**Cellular folates in mouse erythroleukemia cells after two days at 100 nM folic acid**

This comparison pits mouse MEL erythroleukemia cells cultured for two days in 100 nM folic acid against cells kept in 2,000 nM folic acid. Reduced folates such as tetrahydrofolate, 5-methyl-THF, 5,10-methylene-THF and the formyl-THFs donate one-carbon units for nucleotide and methionine synthesis. The study set out to understand why red-cell precursors are so sensitive to folate deficiency.

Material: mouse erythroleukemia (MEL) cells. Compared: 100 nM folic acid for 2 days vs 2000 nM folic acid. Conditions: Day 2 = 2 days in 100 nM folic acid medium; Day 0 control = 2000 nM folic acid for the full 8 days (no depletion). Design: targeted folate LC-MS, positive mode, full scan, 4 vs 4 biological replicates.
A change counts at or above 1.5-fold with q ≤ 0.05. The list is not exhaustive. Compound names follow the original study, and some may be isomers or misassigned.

Of 6 compounds compared, none was higher and 6 lower in “Day 2” than in “Day 0 control”.

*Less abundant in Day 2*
Tetrahydrofolic acid: 18×, 4/4 agree; 5-Methyltetrahydrofolate: 17×, 4/4 agree; 5,10-Methylenetetrahydrofolic acid: 15×, 4/4 agree; Folic acid: 11×, 4/4 agree; 10-Formyltetrahydrofolic acid: 7.4×, 4/4 agree; 5-Formyltetrahydrofolic acid: 7.3×, 4/4 agree.

By day two, tetrahydrofolate and 5-methyl-THF have dropped the most, about 17- to 18-fold. The two formyl-THF forms fall less, about 7-fold, and give almost identical values; because they share a mass, their separation may be incomplete.